Title: Caenorhabditis elegans CELE_T04C9.1, Rho GTPase-activating protein 26 [H2KZV6]

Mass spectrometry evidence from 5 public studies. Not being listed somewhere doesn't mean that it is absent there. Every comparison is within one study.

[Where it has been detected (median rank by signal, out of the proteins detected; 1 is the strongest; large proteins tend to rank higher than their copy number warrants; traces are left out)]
young adult [#2100 of 5400 (1 study)]
whole animal [#3700 of 6000 (1 study)]

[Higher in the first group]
soluble fraction of lysate from non-synchronized hsp-17 deletion Caenorhabditis elegans heated at 37 °C; added Sip1 vs no added chaperone: quantified only in plus Sip1 (n=4)
whole adult Caenorhabditis elegans worms fed E. coli HT115; adult day 12 vs adult day 2, both control RNAi: 1.5-fold (n=5)

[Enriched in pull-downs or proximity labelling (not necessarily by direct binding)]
streptavidin pull-downs from Caenorhabditis elegans worms; UFD-3 TurboID pull-down vs no TurboID control: 8-fold (n=3)
antiserum co-immunoprecipitations from lysate of mixed-stage Caenorhabditis elegans worms; Sip1 pull-down vs pre-immune serum control, at 20 °C: quantified only in Sip1 20 °C (n=3)
TurboID proximity-labelling pull-downs from adult Caenorhabditis elegans; TurboID::NPP-14 pull-down vs TurboID::PIE-1 3'UTR control: 5.5-fold (n=3)